## SHC SH2 domain-binding protein 1 (Shcbp1), Rattus norvegicus

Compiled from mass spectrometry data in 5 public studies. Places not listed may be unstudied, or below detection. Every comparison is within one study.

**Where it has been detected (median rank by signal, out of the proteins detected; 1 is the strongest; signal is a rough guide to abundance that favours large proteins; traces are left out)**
RCS cells [#2100 of 3400 (1 study)]
R28 cells [#2700 of 4200 (1 study)]
primitive heart tube [#4200 of 7100 (1 study)]
heart primordium [#4500 of 7200 (1 study)]
INS-1E cells [#6600 of 10000 (1 study)]

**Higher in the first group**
24 h after oleic acid vs before treatment, in lung tissue of rats: quantified only in 24 h OA (n=3)

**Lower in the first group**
Torin1 vs untreated, wild type, in rat RCS chondrosarcoma cells: 1.6-fold (n=4)
Torin1 vs untreated, Fam134a knockout, in rat RCS chondrosarcoma cells: 1.6-fold (n=4)